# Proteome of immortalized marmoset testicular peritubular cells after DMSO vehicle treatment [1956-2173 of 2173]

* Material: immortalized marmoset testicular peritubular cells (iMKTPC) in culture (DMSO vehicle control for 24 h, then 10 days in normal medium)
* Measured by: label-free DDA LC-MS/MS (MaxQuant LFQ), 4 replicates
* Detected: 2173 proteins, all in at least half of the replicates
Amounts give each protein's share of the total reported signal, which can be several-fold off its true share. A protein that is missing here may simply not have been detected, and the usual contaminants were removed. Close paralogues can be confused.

| rank | gene | description | amount (ppm) | detected in |
| --- | --- | --- | --- | --- |
| 1956 | MINPP1 | 2,3-bisphosphoglycerate 3-phosphatase | 14 | 2/4 |
| 1957 | GATAD2B | GATA zinc finger domain containing 2B | 14 | 3/4 |
| 1958 | SRSF9 | Serine/arginine-rich splicing factor 9 | 14 | 4/4 |
| 1959 | NCLN | Nicalin | 14 | 2/4 |
| 1960 | CHERP | Calcium homeostasis endoplasmic reticulum protein | 14 | 4/4 |
| 1961 | POLR2B | DNA-directed RNA polymerase subunit beta | 14 | 3/4 |
| 1962 | UCHL5 | Ubiquitin carboxyl-terminal hydrolase | 14 | 3/4 |
| 1963 | THY1 | Thy-1 antigen | 14 | 2/4 |
| 1964 | A0A2R8MDP1 | Uncharacterized protein | 14 | 2/4 |
| 1965 | FAM98B | Family with sequence similarity 98 member B | 14 | 3/4 |
| 1966 | A0A5F4W9X0 | Gp_dh_C domain-containing protein | 13 | 3/4 |
| 1967 | TBC1D13 | TBC1 domain family member 13 | 13 | 3/4 |
| 1968 | NR2C2AP | Nuclear receptor 2C2 associated protein | 13 | 3/4 |
| 1969 | AAMDC | UPF0366 protein C11orf67 | 13 | 2/4 |
| 1970 | PPIC | Peptidyl-prolyl cis-trans isomerase | 13 | 4/4 |
| 1971 | PAK1 | Non-specific serine/threonine protein kinase | 13 | 3/4 |
| 1972 | PIEZO1 | Piezo-type mechanosensitive ion channel component | 13 | 3/4 |
| 1973 | GNG11 | Guanine nucleotide-binding protein subunit gamma | 13 | 2/4 |
| 1974 | ANP32E | Acidic leucine-rich nuclear phosphoprotein 32 family member E isoform 1 | 13 | 3/4 |
| 1975 | MOB1A | MOB kinase activator 1A | 13 | 3/4 |
| 1976 | UQCR10 | Cytochrome b-c1 complex subunit 9 isoform a | 13 | 2/4 |
| 1977 | GALK2 | Galactokinase 2 | 13 | 2/4 |
| 1978 | RBM3 | Putative RNA-binding protein 3 | 13 | 2/4 |
| 1979 | THYN1 | Thymocyte nuclear protein 1 | 13 | 2/4 |
| 1980 | TIMM50 | Mitochondrial import inner membrane translocase subunit TIM50 | 13 | 2/4 |
| 1981 | NFKB2 | Nuclear factor NF-kappa-B p100 subunit isoform b | 13 | 3/4 |
| 1982 | ECHDC1 | Uncharacterized protein | 12 | 4/4 |
| 1983 | DIPK1A | PIP49_N domain-containing protein | 12 | 2/4 |
| 1984 | RAB5B | Ras-related protein Rab-5B isoform 1 | 12 | 3/4 |
| 1985 | NSDHL | NAD(P) dependent steroid dehydrogenase-like | 12 | 2/4 |
| 1986 | MAPRE3 | Microtubule-associated protein RP/EB family member 3 | 12 | 2/4 |
| 1987 | OSBPL10 | Oxysterol-binding protein | 12 | 4/4 |
| 1988 | MFF | Mitochondrial fission factor | 12 | 2/4 |
| 1989 | RCC1 | Regulator of chromosome condensation isoform c | 12 | 2/4 |
| 1990 | ARL2 | ADP ribosylation factor like GTPase 2 | 12 | 3/4 |
| 1991 | CYP20A1 | Cytochrome P450 family 20 subfamily A member 1 | 12 | 4/4 |
| 1992 | YLPM1 | Uncharacterized protein | 12 | 2/4 |
| 1993 | ZFPL1 | Zinc finger protein-like 1 | 12 | 2/4 |
| 1994 | SIGMAR1 | Sigma 1-type opioid receptor | 12 | 2/4 |
| 1995 | CCDC22 | Coiled-coil domain-containing protein 22 | 12 | 2/4 |
| 1996 | MSRB3 | Peptide-methionine (R)-S-oxide reductase | 12 | 2/4 |
| 1997 | MCM5 | DNA helicase | 12 | 2/4 |
| 1998 | WIPF1 | WH2 domain-containing protein | 12 | 3/4 |
| 1999 | MYCBP | c-Myc-binding protein | 11 | 2/4 |
| 2000 | UBA3 | NEDD8-activating enzyme E1 catalytic subunit | 11 | 2/4 |
| 2001 | FARSA | Phenylalanine--tRNA ligase | 11 | 2/4 |
| 2002 | CCDC50 | Coiled-coil domain containing 50 | 11 | 2/4 |
| 2003 | ISOC2 | Isochorismatase domain-containing protein | 11 | 3/4 |
| 2004 | GGT7 | Uncharacterized protein | 11 | 2/4 |
| 2005 | AMPD2 | AMP deaminase | 11 | 3/4 |
| 2006 | RDH11 | Retinol dehydrogenase 11 isoform 1 | 11 | 2/4 |
| 2007 | PRUNE | Protein prune homolog | 11 | 3/4 |
| 2008 | COL15A1 | Uncharacterized protein | 11 | 2/4 |
| 2009 | ABCF3 | ATP-binding cassette sub-family F member 3 | 11 | 3/4 |
| 2010 | BNIP1 | Vesicle transport protein SEC20 isoform BNIP1 | 11 | 2/4 |
| 2011 | FKBP4 | Peptidylprolyl isomerase | 11 | 2/4 |
| 2012 | DDX42 | RNA helicase | 10 | 3/4 |
| 2013 | Caja-G | MHC class I antigen | 10 | 2/4 |
| 2014 | MICAL2 | F-actin monooxygenase | 10 | 2/4 |
| 2015 | NLN | Peptidase_M3 domain-containing protein | 10 | 3/4 |
| 2016 | TOR1B | Torsin | 10 | 2/4 |
| 2017 | DLG1 | Disks large homolog 1 isoform 3 | 10 | 3/4 |
| 2018 | A0A2R8M9V0 | ATP synthase membrane subunit f | 10 | 4/4 |
| 2019 | TMEM30A | Cell cycle control protein | 10 | 3/4 |
| 2020 | PRRX1 | Paired related homeobox 1 | 10 | 2/4 |
| 2021 | OXR1 | Oxidation resistance 1 | 10 | 2/4 |
| 2022 | TRIP6 | Thyroid hormone receptor interactor 6 | 10 | 2/4 |
| 2023 | CBX5 | Chromobox protein homolog 5 | 10 | 2/4 |
| 2024 | CRYBG1 | Crystallin beta-gamma domain containing 1 | 10 | 2/4 |
| 2025 | DLGAP4 | DLG associated protein 4 | 10 | 2/4 |
| 2026 | TOM1 | Target of myb1 membrane trafficking protein | 10 | 2/4 |
| 2027 | CLCN7 | Chloride channel protein | 10 | 2/4 |
| 2028 | OGT | O-GlcNAc transferase subunit p110 | 10 | 3/4 |
| 2029 | HPX | Hemopexin | 9.9 | 2/4 |
| 2030 | DHRS3 | Short-chain dehydrogenase/reductase 3 | 9.9 | 4/4 |
| 2031 | CLPP | ATP-dependent Clp protease proteolytic subunit | 9.9 | 2/4 |
| 2032 | RTCA | RNA 3-terminal phosphate cyclase | 9.9 | 3/4 |
| 2033 | GPRC5C | G_PROTEIN_RECEP_F3_4 domain-containing protein | 9.9 | 2/4 |
| 2034 | YIPF5 | Uncharacterized protein | 9.8 | 2/4 |
| 2035 | NOP10 | Nucleolar protein 10 | 9.8 | 2/4 |
| 2036 | NCBP1 | MIF4G domain-containing protein | 9.6 | 4/4 |
| 2037 | PPP1R9B | Protein phosphatase 1 regulatory subunit 9B | 9.5 | 2/4 |
| 2038 | GSK3B | Glycogen synthase kinase-3 beta | 9.4 | 2/4 |
| 2039 | F6RFH0 | Uncharacterized protein | 9.3 | 3/4 |
| 2040 | ZC3HAV1L | Zinc finger CCCH-type containing, antiviral 1 like | 9.2 | 2/4 |
| 2041 | ADRM1 | RPN13_C domain-containing protein | 9.2 | 4/4 |
| 2042 | TRMT112 | Multifunctional methyltransferase subunit TRM112-like protein | 9.2 | 2/4 |
| 2043 | RUFY1 | RUN and FYVE domain containing 1 | 9.2 | 2/4 |
| 2044 | TIMM13 | Mitochondrial import inner membrane translocase subunit | 9.2 | 3/4 |
| 2045 | SCO1 | Protein SCO1 homolog, mitochondrial | 9.2 | 2/4 |
| 2046 | NAGA | Alpha-galactosidase | 9.2 | 2/4 |
| 2047 | SMAP2 | Arf-GAP domain-containing protein | 9.1 | 2/4 |
| 2048 | MRPS35 | 28S ribosomal protein S35, mitochondrial isoform 1 | 9.1 | 2/4 |
| 2049 | PNN | Pinin | 9 | 2/4 |
| 2050 | ACADS | Acyl-CoA dehydrogenase short chain | 9 | 2/4 |
| 2051 | LOC100895344 | Uncharacterized protein | 9 | 2/4 |
| 2052 | TBC1D17 | TBC1 domain family member 17 | 9 | 2/4 |
| 2053 | ND4 | NADH-ubiquinone oxidoreductase chain 4 | 8.9 | 2/4 |
| 2054 | ATP6V1F | V-type proton ATPase subunit F | 8.9 | 2/4 |
| 2055 | DNAJC11 | J domain-containing protein | 8.9 | 2/4 |
| 2056 | PDE12 | 2,5-phosphodiesterase 12 | 8.9 | 3/4 |
| 2057 | ORMDL3 | ORM1-like protein | 8.8 | 2/4 |
| 2058 | CLPX | ClpX-type ZB domain-containing protein | 8.8 | 4/4 |
| 2059 | ACSL5 | Acyl-CoA synthetase long chain family member 5 | 8.7 | 2/4 |
| 2060 | EIF2B3 | NTP_transferase domain-containing protein | 8.7 | 2/4 |
| 2061 | PARP4 |  | 8.7 | 2/4 |
| 2062 | USP24 | Ubiquitinyl hydrolase 1 | 8.7 | 2/4 |
| 2063 | PNPO | Pyridoxal 5-phosphate synthase | 8.6 | 2/4 |
| 2064 | ZFR | Zinc finger RNA-binding protein | 8.5 | 2/4 |
| 2065 | UBA5 | UFM1-activating enzyme | 8.3 | 2/4 |
| 2066 | ARIH1 | RBR-type E3 ubiquitin transferase | 8.3 | 2/4 |
| 2067 | HS2ST1 | Heparan sulfate 2-O-sulfotransferase 1 isoform 1 | 8.1 | 2/4 |
| 2068 | FAF2 | FAS-associated factor 2 | 8.1 | 2/4 |
| 2069 | TENM3 | Teneurin-3 | 8 | 2/4 |
| 2070 | ITGA3 | Integrin_alpha2 domain-containing protein | 8 | 2/4 |
| 2071 | RAB22A | Ras-related protein Rab-22A | 8 | 2/4 |
| 2072 | ADPRH | ADP-ribosylarginine hydrolase | 8 | 2/4 |
| 2073 | PNPT1 | Polynucleotide phosphorylase 1 | 7.9 | 2/4 |
| 2074 | SH3D19 | Uncharacterized protein | 7.9 | 2/4 |
| 2075 | VPS35L | VPS35 endosomal protein-sorting factor-like | 7.9 | 2/4 |
| 2076 | SLC27A4 | Solute carrier family 27 member 4 | 7.9 | 3/4 |
| 2077 | TRIP4 | Activating signal cointegrator 1 | 7.8 | 2/4 |
| 2078 | STAMBP | STAM-binding protein | 7.8 | 2/4 |
| 2079 | SORCS2 | Sortilin related VPS10 domain containing receptor 2 | 7.8 | 2/4 |
| 2080 | RNF14 | RBR-type E3 ubiquitin transferase | 7.8 | 2/4 |
| 2081 | NOP2 | SAM_MT_RSMB_NOP domain-containing protein | 7.8 | 2/4 |
| 2082 | MARCH5 | E3 ubiquitin-protein ligase MARCH5 | 7.7 | 2/4 |
| 2083 | PPM1G | Protein phosphatase 1G | 7.7 | 2/4 |
| 2084 | FAM160B1 | Family with sequence similarity 160 member B1 | 7.7 | 3/4 |
| 2085 | A0A5F4W0F1 | PFK domain-containing protein | 7.7 | 2/4 |
| 2086 | CXorf38 | Chromosome X open reading frame 38 | 7.7 | 2/4 |
| 2087 | POLDIP3 | RRM domain-containing protein | 7.7 | 2/4 |
| 2088 | NASP | Nuclear autoantigenic sperm protein | 7.6 | 2/4 |
| 2089 | COL6A3 | Uncharacterized protein | 7.6 | 2/4 |
| 2090 | GNE | Epimerase_2 domain-containing protein | 7.6 | 2/4 |
| 2091 | NKTR | NK-tumor recognition protein | 7.6 | 2/4 |
| 2092 | GCDH | Glutaryl-CoA dehydrogenase, mitochondrial isoform a | 7.5 | 2/4 |
| 2093 | FHL3 | Four and a half LIM domains protein 3 isoform 1 | 7.5 | 2/4 |
| 2094 | SNAP29 | Synaptosomal-associated protein 29 | 7.5 | 2/4 |
| 2095 | ZC3H4 | Zinc finger CCCH-type containing 4 | 7.4 | 2/4 |
| 2096 | ATP2B1 | Calcium-transporting ATPase | 7.4 | 2/4 |
| 2097 | WDR77 | Methylosome protein 50 | 7.4 | 2/4 |
| 2098 | EEF1AKNMT | EEF1A lysine and N-terminal methyltransferase | 7.3 | 2/4 |
| 2099 | CPT2 | Carnitine O-palmitoyltransferase 2, mitochondrial | 7.3 | 2/4 |
| 2100 | BCL2L13 | Uncharacterized protein | 7.3 | 2/4 |
| 2101 | TMED4 | Transmembrane emp24 domain-containing protein 4 | 7.3 | 2/4 |
| 2102 | NCOA5 | Uncharacterized protein | 7.2 | 2/4 |
| 2103 | STAM2 | Signal transducing adapter molecule 2 | 7.1 | 2/4 |
| 2104 | FECH | Ferrochelatase | 7 | 2/4 |
| 2105 | H1FX | H1.10 linker histone | 7 | 2/4 |
| 2106 | CCDC93 | Coiled-coil domain-containing protein 93 | 7 | 2/4 |
| 2107 | VSNL1 | Visinin-like protein 1 | 7 | 2/4 |
| 2108 | AGPS | Alkylglycerone-phosphate synthase | 7 | 2/4 |
| 2109 | CSTF2 | RRM domain-containing protein | 7 | 2/4 |
| 2110 | RELA | RELA proto-oncogene, NF-kB subunit | 6.9 | 2/4 |
| 2111 | MCM7 | DNA replication licensing factor MCM7 | 6.8 | 2/4 |
| 2112 | NRDC | Uncharacterized protein | 6.8 | 2/4 |
| 2113 | SMYD5 | SET and MYND domain-containing protein 5 | 6.8 | 2/4 |
| 2114 | TBC1D5 | TBC1 domain family member 5 isoform b | 6.7 | 2/4 |
| 2115 | MTHFS | 5-formyltetrahydrofolate cyclo-ligase | 6.7 | 2/4 |
| 2116 | PELP1 | Modulator of non-genomic activity of estrogen receptor | 6.7 | 3/4 |
| 2117 | POLDIP2 | DNA polymerase delta interacting protein 2 | 6.6 | 2/4 |
| 2118 | IRF3 | Interferon regulatory factor 3 | 6.6 | 2/4 |
| 2119 | A0A2R8MIF6 | Protein kinase domain-containing protein | 6.5 | 2/4 |
| 2120 | ICMT | Protein-S-isoprenylcysteine O-methyltransferase | 6.5 | 2/4 |
| 2121 | A0A2R8ND35 | Chondroitinsulfatase | 6.5 | 4/4 |
| 2122 | LANCL2 | LanC like 2 | 6.4 | 2/4 |
| 2123 | DDX23 | RNA helicase | 6.3 | 2/4 |
| 2124 | CDS2 | Phosphatidate cytidylyltransferase | 6.3 | 2/4 |
| 2125 | DDX21 | RNA helicase | 6.3 | 3/4 |
| 2126 | SLC33A1 | Acetyl-coenzyme A transporter 1 | 6.2 | 2/4 |
| 2127 | GIPC1 | PDZ domain-containing protein GIPC1 isoform 1 | 6.2 | 2/4 |
| 2128 | LACTB2 | Beta-lactamase-like protein 2 | 6.2 | 3/4 |
| 2129 | CRKL | Crk-like protein | 6.2 | 2/4 |
| 2130 | SNX27 | Sorting nexin 27 | 6 | 2/4 |
| 2131 | PRPF4 | WD_REPEATS_REGION domain-containing protein | 6 | 2/4 |
| 2132 | PARP10 | Poly [ADP-ribose] polymerase | 5.9 | 2/4 |
| 2133 | FABP5 | Fatty acid binding protein 5 | 5.9 | 2/4 |
| 2134 | FAM98A | Family with sequence similarity 98 member A | 5.9 | 2/4 |
| 2135 | PURB | Uncharacterized protein | 5.8 | 2/4 |
| 2136 | STX5 | Syntaxin-5 isoform 1 | 5.6 | 2/4 |
| 2137 | PHPT1 | 14 kDa phosphohistidine phosphatase | 5.5 | 2/4 |
| 2138 | LIPA | Lipase | 5.5 | 2/4 |
| 2139 | LBHD1 | Uncharacterized protein | 5.5 | 2/4 |
| 2140 | CHID1 | Chitinase domain containing 1 | 5.4 | 2/4 |
| 2141 | CIAO1 | Probable cytosolic iron-sulfur protein assembly protein CIAO1 | 5.4 | 2/4 |
| 2142 | CAV2 | Caveolin-2 | 5.4 | 3/4 |
| 2143 | LSM14A | Uncharacterized protein | 5.4 | 2/4 |
| 2144 | TMEM192 | Transmembrane protein 192 | 5.2 | 2/4 |
| 2145 | NAA25 | N(alpha)-acetyltransferase 25, NatB auxiliary subunit | 5.1 | 3/4 |
| 2146 | SCFD2 | Sec1 family domain containing 2 | 5.1 | 2/4 |
| 2147 | EIF4G3 | Uncharacterized protein | 5.1 | 2/4 |
| 2148 | DDX27 | RNA helicase | 5 | 2/4 |
| 2149 | EXOC1 | Exocyst complex component 1 isoform 2 | 5 | 2/4 |
| 2150 | TMBIM6 | Bax inhibitor 1 | 4.9 | 2/4 |
| 2151 | TCERG1 | Transcription elongation regulator 1 | 4.9 | 2/4 |
| 2152 | ASAP1 | Uncharacterized protein | 4.8 | 2/4 |
| 2153 | GOLPH3L | Golgi phosphoprotein 3-like | 4.7 | 2/4 |
| 2154 | AGO1 | Uncharacterized protein | 4.6 | 2/4 |
| 2155 | SMAD3 | Mothers against decapentaplegic homolog | 4.6 | 2/4 |
| 2156 | UACA | Uncharacterized protein | 4.5 | 2/4 |
| 2157 | GRSF1 | G-rich RNA sequence binding factor 1 | 4.4 | 2/4 |
| 2158 | CDC34 | Cell division cycle 34, ubiqiutin conjugating enzyme | 4.3 | 2/4 |
| 2159 | NDUFV3 | Complex I-9kD | 4.3 | 2/4 |
| 2160 | NDUFB7 | Complex I-B18 | 4.1 | 2/4 |
| 2161 | VPS37C | VPS37C subunit of ESCRT-I | 4.1 | 2/4 |
| 2162 | GNA13 | G protein subunit alpha 13 | 4 | 2/4 |
| 2163 | BCKDHA | 2-oxoisovalerate dehydrogenase subunit alpha | 3.8 | 2/4 |
| 2164 | NEB | Nebulin | 3.6 | 2/4 |
| 2165 | PTPN12 | Tyrosine-protein phosphatase non-receptor type 12 | 3.5 | 2/4 |
| 2166 | TTYH3 | Protein tweety homolog | 3.5 | 2/4 |
| 2167 | IAH1 | Isoamyl acetate-hydrolyzing esterase 1 homolog | 3.1 | 3/4 |
| 2168 | TRIP12 | E3 ubiquitin-protein ligase TRIP12 | 3.1 | 2/4 |
| 2169 | SEMA7A | Semaphorin-7A isoform 2 preproprotein | 3 | 2/4 |
| 2170 | NUP85 | Nuclear pore complex protein Nup85 | 2.9 | 2/4 |
| 2171 | DNASE1L1 | Deoxyribonuclease | 2.6 | 2/4 |
| 2172 | NUB1 | Negative regulator of ubiquitin like proteins 1 | 2.5 | 2/4 |
| 2173 | FNTA | Protein farnesyltransferase/geranylgeranyltransferase type-1 subunit alpha | 1.8 | 2/4 |